Plasmodium falciparum Uncharacterized protein PF13_0277 (PF13_0277)

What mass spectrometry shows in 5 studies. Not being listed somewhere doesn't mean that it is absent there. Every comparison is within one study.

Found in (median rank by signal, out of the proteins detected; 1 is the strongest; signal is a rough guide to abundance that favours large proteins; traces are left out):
- gametocytes  rank 560 of 4300 (1 study)
- cultured cells  rank 2200 of 3800 (2 studies, 1900 to 2400)
- asexual blood stage (Plasmodium falciparum with Homo sapiens)  rank 3100 of 5900 (1 study)

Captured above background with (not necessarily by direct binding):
- rapalog-induced miniTurbo recruitment to PfVAP vs no rapalog [streptavidin pull-downs from Plasmodium falciparum 3D7 blood-stage parasites expressing 2xFKBP-PfVAP and FRB-miniTurbo]: 3.2× (n=3)
- PhIL1-BirA-GFP with biotin vs wild-type 3D7 with biotin [streptavidin pull-downs from Plasmodium falciparum PfPhIL1-BirA-GFP blood-stage parasites vs streptavidin pull-downs from Plasmodium falciparum 3D7 blood-stage parasites]: 3.3× (n=2)